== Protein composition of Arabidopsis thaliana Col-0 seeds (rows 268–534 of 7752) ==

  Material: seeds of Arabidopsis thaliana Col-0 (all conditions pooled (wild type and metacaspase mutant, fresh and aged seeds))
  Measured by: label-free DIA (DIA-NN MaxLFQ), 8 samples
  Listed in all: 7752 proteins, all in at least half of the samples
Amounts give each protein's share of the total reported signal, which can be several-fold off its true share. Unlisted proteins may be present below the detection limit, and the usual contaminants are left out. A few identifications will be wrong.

  CRL1, NAD(P)-binding Rossmann-fold superfamily protein — 330 ppm
  CICDH, Cytosolic isocitrate dehydrogenase [NADP] — 330 ppm
  NIT2, Nitrilase 2 — 330 ppm
  At1g57720, Probable elongation factor 1-gamma 2 — 330 ppm
  MUA22.2, Translocon-associated protein beta (TRAPB) family protein — 330 ppm
  At2g38870, Protease inhibitor — 320 ppm
  RPL7AA, Large ribosomal subunit protein eL8z — 320 ppm
  ADF3, Actin-depolymerizing factor 3 — 320 ppm
  ASPG1, Protein ASPARTIC PROTEASE IN GUARD CELL 1 — 320 ppm
  MSD1, Superoxide dismutase [Mn] 1, mitochondrial — 320 ppm
  At1g63810, Nucleolar protein — 320 ppm
  KAS2, 3-oxoacyl-[acyl-carrier-protein] synthase II, chloroplastic — 320 ppm
  PGDH1, D-3-phosphoglycerate dehydrogenase 1, chloroplastic — 320 ppm
  At1g72100, Late embryogenesis abundant domain-containing protein / LEA domain-containing protein — 310 ppm
  PAD2, Proteasome subunit alpha type-7-B — 310 ppm
  CYP19-1, Peptidyl-prolyl cis-trans isomerase CYP19-1 — 310 ppm
  SEC, SecY protein transport family protein — 310 ppm
  At1g53240, Malate dehydrogenase 1, mitochondrial — 310 ppm
  NDPK3, Nucleoside diphosphate kinase III, chloroplastic/mitochondrial — 310 ppm
  MAJ23.90, AT5g10730/MAJ23_90 — 310 ppm
  RPS24A, Small ribosomal subunit protein eS24z — 310 ppm
  PGD2, 6-phosphogluconate dehydrogenase, decarboxylating 2 — 300 ppm
  RPL21A, Large ribosomal subunit protein eL21z/eL21y — 300 ppm
  GSTF6, Glutathione S-transferase F6 — 300 ppm
  F22D16.19, F22D16.19 protein — 300 ppm
  RAB28, Late embryogenesis abundant protein 31 — 300 ppm
  ARFA1E, ADP-ribosylation factor — 300 ppm
  GDH1, Glutamate dehydrogenase 1 — 300 ppm
  MJE4.15, Glycine-rich protein family — 300 ppm
  TKL-2, Transketolase-2, chloroplastic — 300 ppm
  AGAL3, Alpha-galactosidase 3 — 300 ppm
  LTI65, Low-temperature-induced 65 kDa protein — 300 ppm
  ASP3, Aspartate aminotransferase 3, chloroplastic — 300 ppm
  CDC48A, Cell division control protein 48 homolog A — 300 ppm
  BXL4, Beta-D-xylosidase 4 — 300 ppm
  MTE17.12, Bifunctional inhibitor/lipid-transfer protein/seed storage 2S albumin superfamily protein — 290 ppm
  FBA2, Fructose-bisphosphate aldolase 2, chloroplastic — 290 ppm
  At5g55070, Dihydrolipoyllysine-residue succinyltransferase component of 2-oxoglutarate dehydrogenase complex 1, mitochondrial — 290 ppm
  LEA46, Late embryogenesis abundant protein 46 — 290 ppm
  PGIC, Glucose-6-phosphate isomerase, cytosolic — 290 ppm
  EM6, Em-like protein GEA6 — 290 ppm
  CAM1/CAM4, Calmodulin-1 — 290 ppm
  RD19D, Probable cysteine protease RD19D — 290 ppm
  FLR1, Leucine-rich repeat protein FLOR 1 — 290 ppm
  PBB1, Proteasome subunit beta type-7-A — 280 ppm
  PAA1, Proteasome subunit alpha type-6-A — 280 ppm
  PYD1, Dihydropyrimidine dehydrogenase (NADP(+)), chloroplastic — 280 ppm
  VHA-A, V-type proton ATPase catalytic subunit A — 280 ppm
  BTR1, Protein BTR1 — 280 ppm
  HSP90-1, Heat shock protein 90-1 — 280 ppm
  At5g01300, PEBP (Phosphatidylethanolamine-binding protein) family protein — 280 ppm
  VHA-B1/VHA-B3, V-type proton ATPase subunit B1 — 280 ppm
  SUS3, Sucrose synthase 3 — 280 ppm
  GGAT2, Glutamate--glyoxylate aminotransferase 2 — 280 ppm
  MKP11.4, Endoplasmic reticulum transmembrane protein — 280 ppm
  ECP63, Late embryogenesis abundant protein ECP63 — 280 ppm
  CLPC1, Chaperone protein ClpC1, chloroplastic — 280 ppm
  At5g39410, Probable mitochondrial saccharopine dehydrogenase-like oxidoreductase At5g39410 — 270 ppm
  At1g47980, Desiccation-like protein — 270 ppm
  RACK1B, Small ribosomal subunit protein RACK1y — 270 ppm
  At1g66430, Probable fructokinase-6, chloroplastic — 270 ppm
  At5g59870, Probable histone H2A.7 — 270 ppm
  ARPN, Basic blue protein — 270 ppm
  RPS24B, Small ribosomal subunit protein eS24y — 270 ppm
  RPS26C, Small ribosomal subunit protein eS26x — 270 ppm
  GRXC1, Glutaredoxin-C1 — 270 ppm
  At2g28790, Pathogenesis-related thaumatin superfamily protein — 270 ppm
  RPL10A, Large ribosomal subunit protein uL16z — 270 ppm
  At1g75280, Isoflavone reductase homolog P3 — 260 ppm
  GRF10, 14-3-3-like protein GF14 epsilon — 260 ppm
  GRF2, 14-3-3-like protein GF14 omega — 260 ppm
  FAP1, Fatty-acid-binding protein 1 — 260 ppm
  SCPL49, Serine carboxypeptidase-like 49 — 260 ppm
  RPL30B, Large ribosomal subunit protein eL30y — 260 ppm
  RGP3, UDP-arabinopyranose mutase 3 — 260 ppm
  IPS2, Inositol-3-phosphate synthase isozyme 2 — 260 ppm
  ATPC, ATP synthase subunit gamma, mitochondrial — 260 ppm
  MFP2, Peroxisomal fatty acid beta-oxidation multifunctional protein MFP2 — 260 ppm
  ATUSP, AT3g53990 — 260 ppm
  VTE1, Tocopherol cyclase, chloroplastic — 260 ppm
  RPE, Ribulose-5-phosphate-3-epimerase, chloroplastic — 260 ppm
  ATS3B, Embryo-specific protein ATS3B — 260 ppm
  PBF1, Proteasome subunit beta type-1 — 250 ppm
  PAP3, Probable plastid-lipid-associated protein 3, chloroplastic — 250 ppm
  PRXQ, Peroxiredoxin Q, chloroplastic — 250 ppm
  RABA2A, Ras-related protein RABA2a — 250 ppm
  DOG1, Protein DELAY OF GERMINATION 1 — 250 ppm
  RPS11C, Small ribosomal subunit protein uS17x — 250 ppm
  PRCE3, Transmembrane protein — 250 ppm
  SKS5, AT1G76160 protein — 250 ppm
  CAD1, Probable cinnamyl alcohol dehydrogenase 1 — 250 ppm
  BGLC1, Glycosyl hydrolase family protein — 250 ppm
  At2g25770, At2g25770 — 250 ppm
  RPS28C, Small ribosomal subunit protein eS28x — 250 ppm
  At5g06060, Tropinone reductase homolog At5g06060 — 250 ppm
  RPS10C, Small ribosomal subunit protein eS10x — 250 ppm
  At3g19920, BTB/POZ domain protein — 250 ppm
  PBD2, Proteasome subunit beta type-2-B — 250 ppm
  PAF1, Proteasome subunit alpha type-1-A — 240 ppm
  PAG1, Proteasome subunit alpha type-3 — 240 ppm
  RPL8A, Large ribosomal subunit protein uL2z — 240 ppm
  HBP1, At1g17100 — 240 ppm
  ALDH11A3, NADP-dependent glyceraldehyde-3-phosphate dehydrogenase — 240 ppm
  MFT, Protein MOTHER of FT and TFL1 — 240 ppm
  RPP0B, Large ribosomal subunit protein uL10y — 240 ppm
  LTPG21, Non-specific lipid transfer protein GPI-anchored 21 — 240 ppm
  CYS4, Cysteine proteinase inhibitor 4 — 240 ppm
  LPD2, Dihydrolipoyl dehydrogenase 2, mitochondrial — 240 ppm
  ADK1, Adenosine kinase 1 — 240 ppm
  RBG7, Glycine-rich RNA-binding protein 7 — 240 ppm
  RPS7A, Small ribosomal subunit protein eS7z — 240 ppm
  At3g24170, Glutathione reductase, cytosolic — 230 ppm
  RUBY, Aldehyde oxidase GLOX — 230 ppm
  PAC1, Proteasome subunit alpha type-4-A — 230 ppm
  RPS3B, Small ribosomal subunit protein uS3y — 230 ppm
  EBP1, ERBB-3 BINDING PROTEIN 1 — 230 ppm
  ACLB-1, ATP-citrate synthase beta chain protein 1 — 230 ppm
  PDIL1-2, Protein disulfide isomerase-like 1-2 — 230 ppm
  TUBA2/TUBA4, Tubulin alpha-2 chain — 230 ppm
  HSP90-7, Endoplasmin homolog — 230 ppm
  ALDH2B4, Aldehyde dehydrogenase family 2 member B4, mitochondrial — 230 ppm
  STR1, Thiosulfate/3-mercaptopyruvate sulfurtransferase 1, mitochondrial — 230 ppm
  CPN20, 20 kDa chaperonin, chloroplastic — 230 ppm
  ASP5, Aspartate aminotransferase, chloroplastic — 220 ppm
  CEQORH, Chloroplast envelope quinone oxidoreductase homolog — 220 ppm
  SAR1A, Small COPII coat GTPase SAR1A — 220 ppm
  CUAO, Amine oxidase — 220 ppm
  At1g48990, F27J15.22 — 220 ppm
  RPP2A, Large ribosomal subunit protein P2z — 220 ppm
  AGP31, Non-classical arabinogalactan protein 31 — 220 ppm
  GDPDL4, Glycerophosphodiester phosphodiesterase GDPDL4 — 220 ppm
  CRT1, Calreticulin-1 — 220 ppm
  RPN11, 26S proteasome non-ATPase regulatory subunit 14 homolog — 220 ppm
  M17, Late embryogenesis abundant protein M17 — 220 ppm
  RPS7B, Small ribosomal subunit protein eS7y — 220 ppm
  ALDH6B2, Methylmalonate-semialdehyde dehydrogenase [acylating], mitochondrial — 220 ppm
  EXL2, Protein EXORDIUM-like 2 — 220 ppm
  UXS3, UDP-glucuronic acid decarboxylase 3 — 220 ppm
  APF2, Aspartyl protease family protein 2 — 220 ppm
  PFK2, ATP-dependent 6-phosphofructokinase 2 — 220 ppm
  At2g21250, NAD(P)-linked oxidoreductase superfamily protein — 220 ppm
  LAP1, Leucine aminopeptidase 1 — 220 ppm
  MXA21.18, Bifunctional inhibitor/lipid-transfer protein/seed storage 2S albumin superfamily protein — 220 ppm
  AAC3, ADP,ATP carrier protein 3, mitochondrial — 220 ppm
  At4g30880, Bifunctional inhibitor/lipid-transfer protein/seed storage 2S albumin superfamily protein — 220 ppm
  TSBTYPE2, tryptophan synthase — 220 ppm
  At2g05580, Glycine-rich protein family — 220 ppm
  FLA1, Fasciclin-like arabinogalactan protein 1 — 210 ppm
  RPL34B, Large ribosomal subunit protein eL34y — 210 ppm
  SEH, soluble epoxide hydrolase — 210 ppm
  AGD2, Probable aldo-keto reductase 2 — 210 ppm
  At2g20420, Succinate--CoA ligase [ADP-forming] subunit beta, mitochondrial — 210 ppm
  RPL27C, Large ribosomal subunit protein eL27x — 210 ppm
  RPL13AA, Large ribosomal subunit protein uL13z — 210 ppm
  CHC2, Clathrin heavy chain 2 — 210 ppm
  FSD1, Superoxide dismutase [Fe] 1, chloroplastic — 210 ppm
  CBR1, NADH--cytochrome b5 reductase 1 — 210 ppm
  PDIL2-1, Protein disulfide-isomerase like 2-1 — 210 ppm
  PXG5, Probable peroxygenase 5 — 210 ppm
  At1g07985, Expressed protein — 210 ppm
  PPI1, Proton pump-interactor 1 — 210 ppm
  At1g09640, Probable elongation factor 1-gamma 1 — 210 ppm
  MPPbeta, Probable mitochondrial-processing peptidase subunit beta, mitochondrial — 210 ppm
  CSY3, Citrate synthase 3, peroxisomal — 210 ppm
  RPS30A, Small ribosomal subunit protein eS30z/eS30y/eS30x — 210 ppm
  RPS6A, Small ribosomal subunit protein eS6z — 210 ppm
  KCR1, Very-long-chain 3-oxoacyl-CoA reductase 1 — 210 ppm
  PHB3, Prohibitin-3, mitochondrial — 200 ppm
  VHA-E1, V-type proton ATPase subunit E1 — 200 ppm
  EDA2, Probable serine protease EDA2 — 200 ppm
  ALDH12A1, Delta-1-pyrroline-5-carboxylate dehydrogenase 12A1, mitochondrial — 200 ppm
  RPL35AD/RPL35AB, Large ribosomal subunit protein eL33x — 200 ppm
  SDH, Sorbitol dehydrogenase — 200 ppm
  At5g06290, 2-Cys peroxiredoxin BAS1-like, chloroplastic — 200 ppm
  SPDSYN1, Spermidine synthase 1 — 200 ppm
  ATP4, ATP synthase protein MI25 — 200 ppm
  TSN1, Ribonuclease TUDOR 1 — 200 ppm
  At1g71250, GDSL esterase/lipase At1g71250 — 200 ppm
  F18E5.200, AT4g21580/F18E5_200 — 200 ppm
  At3g20820, Leucine-rich repeat (LRR) family protein — 200 ppm
  SUS2, Sucrose synthase 2 — 200 ppm
  At3g26720, Alpha-mannosidase At3g26720 — 200 ppm
  UGT72D1, UDP-glycosyltransferase 72D1 — 200 ppm
  ACCT2, Acetyl-CoA acetyltransferase 2 — 200 ppm
  CYTB5-E, Cytochrome b5 isoform E — 200 ppm
  SBT1.4, Subtilisin-like protease SBT1.4 — 200 ppm
  LEA14, Probable desiccation-related protein LEA14 — 200 ppm
  At1g23190, Probable phosphoglucomutase, cytoplasmic 1 — 200 ppm
  VDAC2, Mitochondrial outer membrane protein porin 2 — 200 ppm
  At1g50380, Prolyl endopeptidase — 200 ppm
  ATX1, Copper transport protein ATX1 — 200 ppm
  RPL36C, Large ribosomal subunit protein eL36x — 190 ppm
  DHAD, Dihydroxy-acid dehydratase, chloroplastic — 190 ppm
  ELF5A-2, Eukaryotic translation initiation factor 5A-2 — 190 ppm
  CAC2, Biotin carboxylase, chloroplastic — 190 ppm
  LFNR1, Ferredoxin--NADP reductase, leaf isozyme 1, chloroplastic — 190 ppm
  At5g13980, Probable alpha-mannosidase At5g13980 — 190 ppm
  At3g12390, Nascent polypeptide-associated complex subunit alpha-like protein 1 — 190 ppm
  At1g62640, Beta-ketoacyl-[acyl-carrier-protein] synthase III, chloroplastic — 190 ppm
  At5g22810, GDSL esterase/lipase At5g22810 — 190 ppm
  MPT3, Mitochondrial phosphate carrier protein 3, mitochondrial — 190 ppm
  T12H20.10, Phosphoenolpyruvate carboxylase family protein — 190 ppm
  RPN9A, 26S proteasome non-ATPase regulatory subunit 13 homolog A — 190 ppm
  RPL32A, Large ribosomal subunit protein eL32z — 190 ppm
  CBSCBS2, SNF1-related protein kinase regulatory subunit gamma-1-like — 190 ppm
  SAP2, Eukaryotic aspartyl protease family protein — 190 ppm
  RPL37AC, Large ribosomal subunit protein eL43y — 180 ppm
  CPN60, Chaperonin CPN60, mitochondrial — 180 ppm
  F15H11.2, At1g70770 — 180 ppm
  ALAAT1, Alanine aminotransferase 1, mitochondrial — 180 ppm
  RPL18AC, Large ribosomal subunit protein eL20x — 180 ppm
  T20H2.2, Thioredoxin superfamily protein — 180 ppm
  HACL, 2-hydroxyacyl-CoA lyase — 180 ppm
  At1g10590, At1g10590/F20B24_1 — 180 ppm
  FAX2, Protein FATTY ACID EXPORT 2, chloroplastic — 180 ppm
  At1g27990, AT1G27990 protein — 180 ppm
  GRF3, 14-3-3-like protein GF14 psi — 180 ppm
  BPA1, Binding partner of ACD11 1 — 180 ppm
  RPL4D, Large ribosomal subunit protein uL4y — 180 ppm
  At5g05010, Coatomer subunit delta — 180 ppm
  BGLU20, Beta-glucosidase 20 — 180 ppm
  RPN5B, 26S proteasome non-ATPase regulatory subunit 12 homolog B — 180 ppm
  RPT1A, 26S proteasome regulatory subunit 7 homolog A — 180 ppm
  At3g22845, Transmembrane emp24 domain-containing protein p24beta3 — 180 ppm
  GLN1-5, Glutamine synthetase cytosolic isozyme 1-5 — 180 ppm
  GLN1-3, Glutamine synthetase cytosolic isozyme 1-3 — 180 ppm
  PAP1, Probable plastid-lipid-associated protein 1, chloroplastic — 180 ppm
  At1g24735, S-adenosyl-L-methionine-dependent methyltransferases superfamily protein — 180 ppm
  At2g37020, Translin family protein — 180 ppm
  PLDALPHA1, Phospholipase D alpha 1 — 180 ppm
  PAE7, Pectin acetylesterase 7 — 180 ppm
  MPA24.10, 2-oxoglutarate dehydrogenase, mitochondrial — 180 ppm
  RPL22C, Large ribosomal subunit protein eL22y — 170 ppm
  TENA_E, Bifunctional TENA-E protein — 170 ppm
  At5g07830, Heparanase-like protein 1 — 170 ppm
  HSP70-14, Heat shock 70 kDa protein 14 — 170 ppm
  RPL10AB, Large ribosomal subunit protein uL1y — 170 ppm
  VTE3, 2-methyl-6-phytyl-1,4-hydroquinone methyltransferase, chloroplastic — 170 ppm
  MLE8.5, At5g24130 — 170 ppm
  RTNLB13, Reticulon-like protein B13 — 170 ppm
  RAB18, Dehydrin Rab18 — 170 ppm
  LTPG31, Non-specific lipid transfer protein GPI-anchored 31 — 170 ppm
  At1g07080, At1g07080/F10K1_15 — 170 ppm
  At5g28840, GDP-mannose 3,5-epimerase — 170 ppm
  COX2, Cytochrome c oxidase subunit 2 — 170 ppm
  GSTT1, Glutathione S-transferase T1 — 170 ppm
  ICL, Isocitrate lyase — 170 ppm
  PAE1, Proteasome subunit alpha type-5-A — 170 ppm
  At2g18110, Elongation factor 1-delta 2 — 170 ppm
  P23-1, Co-chaperone protein p23-1 — 170 ppm
  At1g33490, E3 ubiquitin-protein ligase — 170 ppm
  At1g30230, Elongation factor 1-delta 1 — 170 ppm
  RPT2A, 26S proteasome regulatory subunit 4 homolog A — 170 ppm
  PAB1, Proteasome subunit alpha type-2-A — 170 ppm
  VSR1, Vacuolar-sorting receptor 1 — 170 ppm
  PGD3, 6-phosphogluconate dehydrogenase, decarboxylating 3, chloroplastic — 170 ppm
  SFGH, S-formylglutathione hydrolase — 170 ppm
  RTNLB1, Reticulon-like protein B1 — 170 ppm
  MAH20.13, Pyruvate kinase — 170 ppm
  ECR, Very-long-chain enoyl-CoA reductase — 170 ppm
  AT2S2, 2S seed storage protein 2 — 170 ppm
  PAP13, Probable plastid-lipid-associated protein 13, chloroplastic — 170 ppm
  At3g52990, Pyruvate kinase — 170 ppm
  At5g19150, ATP-dependent (S)-NAD(P)H-hydrate dehydratase — 170 ppm
  RPS10B, Small ribosomal subunit protein eS10y — 170 ppm
  At2g24420, AT2G24420 protein — 170 ppm
  FIB1, rRNA 2'-O-methyltransferase fibrillarin 1 — 160 ppm